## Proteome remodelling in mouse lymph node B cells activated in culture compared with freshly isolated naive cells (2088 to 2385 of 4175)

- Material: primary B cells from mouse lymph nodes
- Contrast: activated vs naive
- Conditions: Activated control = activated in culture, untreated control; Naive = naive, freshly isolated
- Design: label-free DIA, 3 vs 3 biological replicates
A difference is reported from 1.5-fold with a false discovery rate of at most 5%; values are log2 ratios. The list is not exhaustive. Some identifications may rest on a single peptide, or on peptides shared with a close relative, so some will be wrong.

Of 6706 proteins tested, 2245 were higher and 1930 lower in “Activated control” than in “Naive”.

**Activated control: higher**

| Gene | Log2 fold change | Consistent replicates |
| --- | --- | --- |
| Ubl4a | +1.5 | 3/3 |
| Dcun1d5 | +1.5 | 3/3 |
| Rasgef1b | +1.5 | 3/3 |
| Agap3 | +1.5 | 3/3 |
| Lactb2 | +1.5 | 3/3 |
| Dhx37 | +1.5 | 3/3 |
| Hbs1l | +1.5 | 3/3 |
| Dusp11 | +1.5 | 3/3 |
| Rpl12 | +1.5 | 3/3 |
| Pmvk | +1.5 | 3/3 |
| Prrc2c | +1.5 | 3/3 |
| Fam193b | +1.5 | 2/2 |
| Cbx4 | +1.5 | 3/3 |
| Npm1 | +1.5 | 3/3 |
| Aldoc | +1.5 | 3/3 |
| Glrx3 | +1.5 | 3/3 |
| Phax | +1.5 | 3/3 |
| Zcchc9 | +1.5 | 3/3 |
| Nckipsd | +1.5 | 3/3 |
| Aatf | +1.5 | 3/3 |
| Rps26 | +1.5 | 3/3 |
| Ptrhd1 | +1.5 | 3/3 |
| Ccdc167 | +1.5 | 3/3 |
| Mtpn | +1.5 | 3/3 |
| Ddx18 | +1.5 | 3/3 |
| Clk1 | +1.5 | 3/3 |
| Lrrfip2 | +1.5 | 3/3 |
| Tcf3 | +1.5 | 3/3 |
| Csnk1g1 | +1.5 | 3/3 |
| Tbcb | +1.5 | 3/3 |
| Rplp0 | +1.5 | 3/3 |
| Ccdc50 | +1.5 | 3/3 |
| Tmem165 | +1.5 | 3/3 |
| Znf106 | +1.5 | 3/3 |
| Eif1ad | +1.5 | 3/3 |
| Mapkbp1 | +1.5 | 2/2 |
| Rpl36 | +1.5 | 3/3 |
| Erg28 | +1.5 | 3/3 |
| Tent4b | +1.5 | 3/3 |
| Alg3 | +1.5 | 3/3 |
| Drg2 | +1.5 | 3/3 |
| Ufd1 | +1.5 | 3/3 |
| Pop4 | +1.5 | 3/3 |
| Abhd6 | +1.5 | 3/3 |
| Pfdn6 | +1.5 | 3/3 |
| Mrps24 | +1.5 | 3/3 |
| Zmym1 | +1.5 | 3/3 |
| Pdcd2 | +1.5 | 3/3 |
| Rrbp1 | +1.5 | 3/3 |
| Ccdc174 | +1.5 | 3/3 |
| Strap | +1.5 | 3/3 |
| Katnb1 | +1.5 | 3/3 |
| Renbp | +1.5 | 3/3 |
| Rpp38 | +1.5 | 3/3 |
| Afg2a | +1.5 | 3/3 |
| Ndufaf1 | +1.5 | 3/3 |
| Tle4 | +1.5 | 3/3 |
| Rrp15 | +1.5 | 3/3 |
| Eif3c | +1.5 | 3/3 |
| Carm1 | +1.5 | 3/3 |
| Ascc3 | +1.5 | 3/3 |
| Usp22 | +1.5 | 3/3 |
| Eif4g3 | +1.5 | 3/3 |
| Rps25 | +1.5 | 3/3 |
| Mphosph10 | +1.5 | 3/3 |
| Rps4x | +1.5 | 3/3 |
| Q3TEI4 | +1.5 | 2/2 |
| Eloc | +1.5 | 3/3 |
| Pdia6 | +1.5 | 3/3 |
| Rexo4 | +1.5 | 3/3 |
| Tmem259 | +1.5 | 3/3 |
| Rbpj | +1.5 | 3/3 |
| Rpl22 | +1.5 | 3/3 |
| Irf2bp2 | +1.5 | 3/3 |
| Rel | +1.5 | 3/3 |
| Shmt1 | +1.5 | 3/3 |
| Necap1 | +1.5 | 2/2 |
| Hps3 | +1.5 | 3/3 |
| Yaf2 | +1.5 | 3/3 |
| Lipt1 | +1.5 | 3/3 |
| Gtf2e2 | +1.5 | 3/3 |
| Ubap2l | +1.5 | 3/3 |
| Srpra | +1.5 | 3/3 |
| Nat10 | +1.5 | 3/3 |
| Ythdf2 | +1.5 | 3/3 |
| Fxyd5 | +1.4 | 3/3 |
| Rrm1 | +1.4 | 3/3 |
| Naa38 | +1.4 | 3/3 |
| Ino80b | +1.4 | 3/3 |
| Mrps6 | +1.4 | 3/3 |
| Yeats2 | +1.4 | 3/3 |
| Rpusd2 | +1.4 | 3/3 |
| Yme1l1 | +1.4 | 3/3 |
| Gpn1 | +1.4 | 3/3 |
| Mapk8 | +1.4 | 3/3 |
| St13 | +1.4 | 3/3 |
| Wdr43 | +1.4 | 3/3 |
| Umps | +1.4 | 3/3 |
| Ncapd2 | +1.4 | 3/3 |
| Naca | +1.4 | 3/3 |
| Btf3 | +1.4 | 3/3 |
| Secisbp2 | +1.4 | 3/3 |
| Atad1 | +1.4 | 3/3 |
| Eif3d | +1.4 | 3/3 |
| Psmg2 | +1.4 | 3/3 |
| Ipo8 | +1.4 | 3/3 |
| Rps10 | +1.4 | 3/3 |
| Ppp4r3b | +1.4 | 3/3 |
| Fbxl22 | +1.4 | 2/2 |
| Ddx56 | +1.4 | 3/3 |
| Rps5 | +1.4 | 3/3 |
| Dicer1 | +1.4 | 3/3 |
| Comtd1 | +1.4 | 3/3 |
| Gosr1 | +1.4 | 3/3 |
| Set | +1.4 | 3/3 |
| S100a13 | +1.4 | 2/2 |
| Usp16 | +1.4 | 3/3 |
| Gca | +1.4 | 3/3 |
| Ktn1 | +1.4 | 3/3 |
| Dnase2 | +1.4 | 3/3 |
| Mthfr | +1.4 | 2/2 |
| Ankmy2 | +1.4 | 3/3 |
| Pfdn5 | +1.4 | 3/3 |
| Cdc37 | +1.4 | 3/3 |
| Echdc1 | +1.4 | 3/3 |
| Mrpl20 | +1.4 | 3/3 |
| Usp33 | +1.4 | 3/3 |
| Pex6 | +1.4 | 3/3 |
| Hnrnpa1 | +1.4 | 3/3 |
| Wiz | +1.4 | 3/3 |
| Nme1 | +1.4 | 3/3 |
| Kars1 | +1.4 | 3/3 |
| Dnajc1 | +1.4 | 3/3 |
| Mrpl18 | +1.4 | 3/3 |
| Ddx5 | +1.4 | 3/3 |
| Nadk | +1.4 | 3/3 |
| Dcaf13 | +1.4 | 3/3 |
| D17h6s53e | +1.4 | 3/3 |
| Suv39h2 | +1.4 | 3/3 |
| Ngdn | +1.4 | 3/3 |
| Commd6 | +1.4 | 3/3 |
| Snd1 | +1.4 | 3/3 |
| Rsl1d1 | +1.4 | 3/3 |
| Uri1 | +1.4 | 3/3 |
| Pfn3 | +1.4 | 3/3 |
| Grap | +1.4 | 3/3 |
| Atxn2l | +1.4 | 3/3 |
| Nom1 | +1.4 | 3/3 |
| Gna11 | +1.4 | 3/3 |

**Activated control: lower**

| Gene | Log2 fold change | Consistent replicates |
| --- | --- | --- |
| Cd47 | -1.3 | 3/3 |
| Mob3a | -1.3 | 3/3 |
| Pds5b | -1.3 | 3/3 |
| Ripk2 | -1.3 | 3/3 |
| Osgep | -1.3 | 3/3 |
| Hdhd5 | -1.3 | 3/3 |
| Flna | -1.3 | 3/3 |
| Dhdh | -1.3 | 3/3 |
| Mindy1 | -1.3 | 2/2 |
| Rpl39 | -1.3 | 3/3 |
| Mast3 | -1.3 | 3/3 |
| Sfn | -1.3 | 3/3 |
| Ddx19b | -1.3 | 3/3 |
| Zc3h3 | -1.3 | 3/3 |
| Plcb2 | -1.3 | 3/3 |
| Ptgr1 | -1.3 | 3/3 |
| Ankfy1 | -1.3 | 3/3 |
| Kat6b | -1.3 | 3/3 |
| Tbc1d13 | -1.3 | 3/3 |
| Sirt7 | -1.3 | 3/3 |
| Itpr2 | -1.3 | 3/3 |
| Dbnl | -1.3 | 3/3 |
| Ap1s2 | -1.3 | 3/3 |
| Cnot6l | -1.3 | 3/3 |
| Gimap9 | -1.3 | 3/3 |
| Map3k2 | -1.3 | 3/3 |
| Gnpda1 | -1.3 | 3/3 |
| Myo18a | -1.3 | 3/3 |
| Hps5 | -1.3 | 3/3 |
| Svbp | -1.3 | 2/2 |
| Ndufb9 | -1.3 | 3/3 |
| Uqcr11 | -1.3 | 2/2 |
| Prkd1 | -1.3 | 3/3 |
| Zbp1 | -1.3 | 3/3 |
| Mecp2 | -1.3 | 3/3 |
| Mettl26 | -1.3 | 3/3 |
| Cyrib | -1.3 | 3/3 |
| Srbd1 | -1.3 | 3/3 |
| Galk2 | -1.3 | 3/3 |
| Agpat4 | -1.3 | 2/2 |
| C3 | -1.3 | 3/3 |
| Coro7 | -1.3 | 3/3 |
| Tm6sf1 | -1.3 | 3/3 |
| Ephx1 | -1.3 | 3/3 |
| Lgals8 | -1.3 | 2/2 |
| Fam20b | -1.3 | 2/2 |
| Pdpr | -1.3 | 3/3 |
| Man2c1 | -1.3 | 3/3 |
| Kmt2e | -1.3 | 3/3 |
| Zzef1 | -1.3 | 3/3 |
| Srsf3 | -1.3 | 3/3 |
| Gpx4 | -1.3 | 3/3 |
| Rpusd3 | -1.3 | 2/2 |
| Ing5 | -1.3 | 3/3 |
| Atp11c | -1.3 | 2/2 |
| Sdhc | -1.3 | 3/3 |
| Ctps2 | -1.3 | 3/3 |
| Gpam | -1.3 | 3/3 |
| Bcas2 | -1.3 | 3/3 |
| Anks1a | -1.3 | 3/3 |
| Kgd4 | -1.3 | 3/3 |
| Rassf4 | -1.3 | 3/3 |
| Vav2 | -1.3 | 3/3 |
| Usf1 | -1.3 | 3/3 |
| Ighmbp2 | -1.3 | 3/3 |
| Cbr4 | -1.3 | 3/3 |
| Oxnad1 | -1.3 | 3/3 |
| Snu13 | -1.3 | 3/3 |
| Pacs1 | -1.3 | 3/3 |
| Rit1 | -1.3 | 2/2 |
| Utrn | -1.3 | 2/2 |
| Pakap | -1.3 | 3/3 |
| Prkcd | -1.3 | 3/3 |
| Madd | -1.3 | 3/3 |
| Vps13d | -1.3 | 2/2 |
| Malt1 | -1.3 | 3/3 |
| Glo1 | -1.2 | 3/3 |
| Zfx | -1.2 | 3/3 |
| Gxylt1 | -1.2 | 3/3 |
| Clasrp | -1.2 | 2/2 |
| Btla | -1.2 | 3/3 |
| Irgm1 | -1.2 | 3/3 |
| Hsdl2 | -1.2 | 3/3 |
| Abhd16a | -1.2 | 3/3 |
| Elf1 | -1.2 | 3/3 |
| Cntrob | -1.2 | 3/3 |
| Scrn3 | -1.2 | 3/3 |
| Cyth4 | -1.2 | 2/2 |
| Chmp5 | -1.2 | 3/3 |
| Dapk3 | -1.2 | 3/3 |
| Nadk2 | -1.2 | 3/3 |
| Tmem201 | -1.2 | 3/3 |
| Prrc1 | -1.2 | 3/3 |
| Smap2 | -1.2 | 3/3 |
| Aagab | -1.2 | 3/3 |
| Ttyh3 | -1.2 | 3/3 |
| Phf3 | -1.2 | 3/3 |
| Gimap1 | -1.2 | 3/3 |
| Zftraf1 | -1.2 | 3/3 |
| Cutc | -1.2 | 3/3 |
| Rcsd1 | -1.2 | 3/3 |
| Bin1 | -1.2 | 3/3 |
| Chd2 | -1.2 | 3/3 |
| Hmgxb4 | -1.2 | 3/3 |
| Gins2 | -1.2 | 3/3 |
| Crip1 | -1.2 | 3/3 |
| Prdx5 | -1.2 | 3/3 |
| Anxa6 | -1.2 | 3/3 |
| Parp3 | -1.2 | 3/3 |
| Armc10 | -1.2 | 3/3 |
| Dock8 | -1.2 | 3/3 |
| Ptk2b | -1.2 | 3/3 |
| Dock11 | -1.2 | 3/3 |
| Ppp2r3c | -1.2 | 2/2 |
| Nudt16 | -1.2 | 3/3 |
| Pigb | -1.2 | 2/2 |
| Irf9 | -1.2 | 3/3 |
| Rassf2 | -1.2 | 3/3 |
| Ifi30 | -1.2 | 3/3 |
| Slc25a20 | -1.2 | 3/3 |
| Q9CYI0 | -1.2 | 3/3 |
| G6pc3 | -1.2 | 3/3 |
| Exog | -1.2 | 3/3 |
| Nit2 | -1.2 | 3/3 |
| Casp7 | -1.2 | 3/3 |
| Acat1 | -1.2 | 3/3 |
| Npc1 | -1.2 | 3/3 |
| Becn1 | -1.2 | 3/3 |
| Rnpc3 | -1.2 | 3/3 |
| Prkaca | -1.2 | 3/3 |
| Park7 | -1.2 | 3/3 |
| Tmppe | -1.2 | 3/3 |
| Slamf6 | -1.2 | 2/2 |
| Akap8l | -1.2 | 3/3 |
| Ptgr2 | -1.2 | 3/3 |
| Dus3l | -1.2 | 3/3 |
| Slc35c1 | -1.2 | 3/3 |
| Leo1 | -1.2 | 3/3 |
| Angel2 | -1.2 | 3/3 |
| Rnf213 | -1.2 | 3/3 |
| Isg15 | -1.2 | 3/3 |
| Arhgap9 | -1.2 | 3/3 |
| Dck | -1.2 | 3/3 |
| Gnpda2 | -1.2 | 3/3 |
| Irak4 | -1.2 | 3/3 |
| Osbpl7 | -1.2 | 3/3 |
| Mtco1 | -1.2 | 3/3 |
| Cenpc | -1.2 | 3/3 |
| Atf1 | -1.2 | 2/2 |